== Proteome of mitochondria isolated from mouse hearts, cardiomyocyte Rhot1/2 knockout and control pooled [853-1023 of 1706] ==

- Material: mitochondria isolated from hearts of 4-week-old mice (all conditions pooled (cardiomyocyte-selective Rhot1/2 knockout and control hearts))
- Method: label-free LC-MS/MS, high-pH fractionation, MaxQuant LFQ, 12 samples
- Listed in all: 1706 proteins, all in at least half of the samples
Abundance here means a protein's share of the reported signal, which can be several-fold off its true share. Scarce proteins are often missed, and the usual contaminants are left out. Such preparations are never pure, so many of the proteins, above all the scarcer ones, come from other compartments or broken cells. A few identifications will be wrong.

- Hnrnpd [Q60668]; 43 ppm, annotated in: nucleus and cytoplasm
- Gstp1 [P19157]; 43 ppm, annotated in: cytoplasm and mitochondrion
- Cltc [Q68FD5]; 43 ppm, annotated in: cytoplasmic vesicle membrane and membrane
- Rpl32 [P62911]; 43 ppm, annotated in: cytoplasm
- Slc25a22 [Q9D6M3]; 43 ppm, annotated in: mitochondrion
- Gatc [Q8CBY0]; 43 ppm, annotated in: mitochondrion
- Dcn [P28654]; 42 ppm, annotated in: secreted and extracellular space
- Psme2 [P97372]; 42 ppm
- Ube2v1/Ube2v2 [Q9CZY3]; 42 ppm, annotated in: nucleus
- Lpl [P11152]; 42 ppm, annotated in: cell membrane and secreted
- Hspb6 [Q5EBG6]; 42 ppm, annotated in: cytoplasm and nucleus
- Aldh7a1 [Q9DBF1]; 42 ppm, annotated in: cytoplasm and cytosol
- Aars2 [Q14CH7]; 42 ppm, annotated in: mitochondrion
- Lias [Q99M04]; 42 ppm, annotated in: mitochondrion
- Tuba4a [P68368]; 42 ppm, annotated in: cytoplasm and cytoskeleton
- Kars1 [Q99MN1]; 42 ppm, annotated in: cytoplasm and cytosol
- Dpep1 [P31428]; 42 ppm, annotated in: apical cell membrane and cell projection
- Sccpdh [Q8R127]; 42 ppm
- Lama2 [Q60675]; 42 ppm, annotated in: secreted and extracellular space
- Tubb5 [P99024]; 42 ppm, annotated in: cytoplasm and cytoskeleton
- Timm50 [Q9D880]; 42 ppm, annotated in: mitochondrion
- Rps26 [P62855]; 42 ppm, annotated in: cytoplasm and cytosol
- Map4 [P27546]; 41 ppm, annotated in: cytoplasm and cytoskeleton
- Cfl2 [P45591]; 41 ppm, annotated in: nucleus and cytoplasm
- Nipsnap3b [Q9CQE1]; 41 ppm, annotated in: cytoplasm and cytosol
- Fastkd2 [Q922E6]; 41 ppm, annotated in: mitochondrion
- Vcp [Q01853]; 41 ppm, annotated in: cytoplasm and cytosol
- Arpc1b [Q9WV32]; 41 ppm, annotated in: cytoplasm and cytoskeleton
- Mrpl47 [Q8K2Y7]; 41 ppm, annotated in: mitochondrion
- Capns1 [O88456]; 41 ppm, annotated in: cytoplasm and cell membrane
- Ptcd2 [Q8R3K3]; 41 ppm, annotated in: mitochondrion
- Cebpzos [Q8BTE5]; 40 ppm, annotated in: mitochondrion
- Itgb1 [P09055]; 40 ppm, annotated in: cell membrane and cell projection
- Mrpl27 [Q99N92]; 40 ppm, annotated in: mitochondrion
- Ap2m1 [P84091]; 40 ppm, annotated in: cell membrane and membrane
- Rab7a [P51150]; 40 ppm, annotated in: cytoplasmic vesicle and phagosome membrane
- Maip1 [Q8BHE8]; 40 ppm, annotated in: mitochondrion
- Mpc1 [P63030]; 40 ppm, annotated in: mitochondrion
- Hnrnpm [Q9D0E1]; 40 ppm, annotated in: nucleus
- Acta1 [P68134]; 39 ppm, annotated in: cytoplasm and cytoskeleton
- Nubpl [Q9CWD8]; 39 ppm, annotated in: mitochondrion
- Hdhd3 [Q9CYW4]; 39 ppm
- Me1 [P06801]; 39 ppm, annotated in: cytoplasm
- Dnajc28 [Q8VCE1]; 39 ppm
- Tagln2 [Q9WVA4]; 39 ppm
- Rpl37a [P61514]; 39 ppm, annotated in: cytoplasm
- S100a1 [P56565]; 39 ppm, annotated in: cytoplasm and sarcoplasmic reticulum
- Triap1 [Q9D8Z2]; 39 ppm, annotated in: mitochondrion
- Fga [E9PV24]; 38 ppm, annotated in: secreted
- Nars2 [Q8BGV0]; 38 ppm, annotated in: mitochondrion
- Plg [P20918]; 38 ppm, annotated in: secreted
- Wars2 [Q9CYK1]; 38 ppm, annotated in: mitochondrion
- Tubb4b/Tubb4a [P68372]; 37 ppm, annotated in: cytoplasm and cytoskeleton
- Anxa5 [P48036]; 37 ppm
- Rps5 [P97461]; 37 ppm, annotated in: cytoplasm and nucleus
- Tomm70 [Q9CZW5]; 37 ppm, annotated in: mitochondrion
- Slc8a1 [P70414]; 37 ppm, annotated in: cell membrane
- Rpl8 [P62918]; 37 ppm, annotated in: cytoplasm
- Mavs [Q8VCF0]; 37 ppm, annotated in: mitochondrion and peroxisome
- Coasy [Q9DBL7]; 36 ppm, annotated in: cytoplasm and mitochondrion
- Flna [Q8BTM8]; 36 ppm, annotated in: cytoplasm and cell cortex
- Farsa [Q8C0C7]; 36 ppm, annotated in: cytoplasm
- Fmc1 [Q9CR13]; 36 ppm, annotated in: mitochondrion
- Tpm4 [Q6IRU2]; 36 ppm, annotated in: cytoplasm and cytoskeleton
- Card19 [Q9D1I2]; 36 ppm, annotated in: endoplasmic reticulum and mitochondrion
- Plin5 [Q8BVZ1]; 36 ppm, annotated in: lipid droplet and cytoplasm
- Trak1 [Q6PD31]; 36 ppm, annotated in: cytoplasm and nucleus
- Tomm40 [Q9QYA2]; 36 ppm, annotated in: mitochondrion
- Hnrnpl [Q8R081]; 36 ppm, annotated in: nucleus and nucleoplasm
- Sirt4 [Q8R216]; 36 ppm, annotated in: mitochondrion
- Dnajc19 [Q9CQV7]; 36 ppm, annotated in: mitochondrion
- Ubap2l [Q80X50]; 36 ppm, annotated in: nucleus and chromosome
- Arhgdia [Q99PT1]; 36 ppm, annotated in: cytoplasm
- Rnaset2b/Rnaset2a [C0HKG6]; 36 ppm, annotated in: secreted and lysosome
- Ywhah [P68510]; 36 ppm, annotated in: cytoplasm
- Hdhd2 [Q3UGR5]; 35 ppm
- Mrpl30 [Q9D7N6]; 35 ppm, annotated in: mitochondrion
- Psme1 [P97371]; 35 ppm
- Gls [D3Z7P3]; 35 ppm, annotated in: mitochondrion and cytoplasm
- Hint3 [Q9CPS6]; 35 ppm, annotated in: cytoplasm and nucleus
- Tln1 [P26039]; 35 ppm, annotated in: cell projection and ruffle membrane
- Mapt [P10637]; 35 ppm, annotated in: cytoplasm and cytosol
- Sh3bgr [Q9WUZ7]; 35 ppm
- Ttc19 [Q8CC21]; 35 ppm, annotated in: mitochondrion
- Mrps24 [Q9CQV5]; 34 ppm, annotated in: mitochondrion
- Flot2 [Q60634]; 34 ppm, annotated in: cell membrane and membrane
- Wdr1 [O88342]; 34 ppm, annotated in: cytoplasm and cytoskeleton
- Dcakd [Q8BHC4]; 34 ppm
- Erlin2 [Q8BFZ9]; 34 ppm, annotated in: endoplasmic reticulum
- Tmpo [Q61033]; 34 ppm, annotated in: nucleus and chromosome
- Ndufaf6 [A2AIL4]; 33 ppm, annotated in: mitochondrion
- Fn1 [P11276]; 33 ppm, annotated in: secreted and extracellular space
- Ilk [O55222]; 33 ppm, annotated in: cell junction and focal adhesion
- Uqcc3 [Q8K2T4]; 33 ppm, annotated in: mitochondrion
- Ube2n [P61089]; 33 ppm, annotated in: nucleus and cytoplasm
- Caprin1 [Q60865]; 33 ppm, annotated in: cytoplasm and cytoplasmic ribonucleoprotein granule
- Mrps18a [Q99N85]; 33 ppm, annotated in: mitochondrion
- Smyd1 [P97443]; 33 ppm, annotated in: cytoplasm and nucleus
- Ctsc [P97821]; 33 ppm, annotated in: lysosome
- Adss1 [P28650]; 33 ppm, annotated in: cytoplasm and membrane
- Rpl36 [P47964]; 33 ppm, annotated in: cytoplasm and cytosol
- Fabp5 [Q05816]; 33 ppm, annotated in: cytoplasm and nucleus
- Lcp1 [Q61233]; 33 ppm, annotated in: cytoplasm and cytoskeleton
- Rpn1 [Q91YQ5]; 32 ppm, annotated in: endoplasmic reticulum
- Mtrf1l [Q8BJU9]; 32 ppm, annotated in: mitochondrion
- Gnb1 [P62874]; 32 ppm
- Serpina1b [P22599]; 32 ppm, annotated in: secreted
- Serbp1 [Q9CY58]; 32 ppm, annotated in: cytoplasm and nucleus
- Eif4a1 [P60843]; 32 ppm, annotated in: cytoplasm and perinuclear region
- Dynll2 [Q9D0M5]; 32 ppm, annotated in: cytoplasm and cytoskeleton
- Alkbh7 [Q9D6Z0]; 32 ppm, annotated in: mitochondrion
- Ran/Rasl2-9 [P62827]; 32 ppm, annotated in: nucleus and cytoplasm
- Hexa [P29416]; 32 ppm, annotated in: lysosome
- Ahsg [P29699]; 32 ppm, annotated in: secreted
- Pycr2 [Q922Q4]; 32 ppm, annotated in: cytoplasm and mitochondrion
- Cryzl2 [Q3UNZ8]; 32 ppm
- Maoa [Q64133]; 31 ppm, annotated in: mitochondrion
- Luzp1 [Q8R4U7]; 31 ppm, annotated in: cytoplasm and cytoskeleton
- Pecr [Q99MZ7]; 31 ppm, annotated in: peroxisome
- Fdx2 [Q9CPW2]; 31 ppm, annotated in: mitochondrion
- Tln2 [Q71LX4]; 31 ppm, annotated in: cytoplasm and cell junction
- Bag3 [Q9JLV1]; 31 ppm, annotated in: nucleus and cytoplasm
- Dync1h1 [Q9JHU4]; 31 ppm, annotated in: cytoplasm and cytoskeleton
- Hnrnpa0 [Q9CX86]; 31 ppm, annotated in: nucleus
- Ybx3 [Q9JKB3]; 31 ppm, annotated in: cytoplasm and nucleus
- Clic5 [Q8BXK9]; 31 ppm, annotated in: Golgi and cytoplasm
- Akap1 [O08715]; 31 ppm, annotated in: mitochondrion and endoplasmic reticulum
- Dnm2 [P39054]; 31 ppm, annotated in: cytoplasm and cytoskeleton
- Rsu1 [Q01730]; 30 ppm
- Gpd1 [P13707]; 30 ppm, annotated in: cytoplasm
- Ptpmt1 [Q66GT5]; 30 ppm, annotated in: mitochondrion
- Hpx [Q91X72]; 30 ppm, annotated in: secreted
- Hmgb1 [P63158]; 30 ppm, annotated in: nucleus and cytoplasm
- Cct2 [P80314]; 30 ppm, annotated in: cytoplasm
- Tmem126a [Q9D8Y1]; 30 ppm, annotated in: mitochondrion
- Pabpc1 [P29341]; 30 ppm, annotated in: cytoplasm and stress granule
- Bpnt1 [Q9Z0S1]; 30 ppm
- Metap2 [O08663]; 29 ppm, annotated in: cytoplasm
- Dnajb4 [Q9D832]; 29 ppm, annotated in: cytoplasm and cell membrane
- Gstm1 [P10649]; 29 ppm, annotated in: cytoplasm
- Pebp1 [P70296]; 29 ppm, annotated in: cytoplasm
- Tagln [P37804]; 29 ppm, annotated in: cytoplasm
- Rps29 [P62274]; 29 ppm, annotated in: cytoplasm and cytosol
- Ppox [P51175]; 29 ppm, annotated in: mitochondrion
- Mfn2 [Q80U63]; 29 ppm, annotated in: mitochondrion
- Lamtor5 [Q9D1L9]; 29 ppm, annotated in: lysosome and cytoplasm
- Macroh2a1 [Q9QZQ8]; 29 ppm, annotated in: nucleus and chromosome
- Vars2 [Q3U2A8]; 29 ppm, annotated in: mitochondrion
- Cryz [P47199]; 29 ppm, annotated in: cytoplasm
- Acyp2 [P56375]; 29 ppm
- Npc2 [Q9Z0J0]; 29 ppm, annotated in: secreted and endoplasmic reticulum
- Dhx30 [Q99PU8]; 28 ppm, annotated in: cytoplasm and mitochondrion
- Serpina3k [P07759]; 28 ppm, annotated in: secreted
- Dnpep [Q9Z2W0]; 28 ppm, annotated in: cytoplasm
- Napa [Q9DB05]; 28 ppm, annotated in: cell membrane
- Col6a1 [Q04857]; 28 ppm, annotated in: secreted and extracellular space
- Lrpap1 [P55302]; 28 ppm, annotated in: rough endoplasmic reticulum lumen and endoplasmic reticulum
- Sparc [P07214]; 28 ppm, annotated in: secreted and extracellular space
- Fn3k [Q9ER35]; 28 ppm
- Bcam [Q9R069]; 28 ppm, annotated in: cell membrane
- Hspb8 [Q9JK92]; 28 ppm, annotated in: cytoplasm and nucleus
- Q9CRC3 – UPF0235 protein C15orf40 homolog; 28 ppm
- Ugp2 [Q91ZJ5]; 28 ppm, annotated in: cytoplasm
- Ktn1 [Q61595]; 28 ppm, annotated in: endoplasmic reticulum
- Ctnnb1 [Q02248]; 28 ppm, annotated in: cytoplasm and nucleus
- Apoa2 [P09813]; 28 ppm, annotated in: secreted
- Unc45b [Q8CGY6]; 27 ppm, annotated in: cytoplasm and myofibril
- Myadm [O35682]; 27 ppm, annotated in: membrane
- Atp1a2 [Q6PIE5]; 27 ppm, annotated in: membrane and cell membrane
- Hnrnpa1 [P49312]; 27 ppm, annotated in: nucleus and cytoplasm
- Col15a1 [O35206]; 27 ppm, annotated in: secreted and extracellular space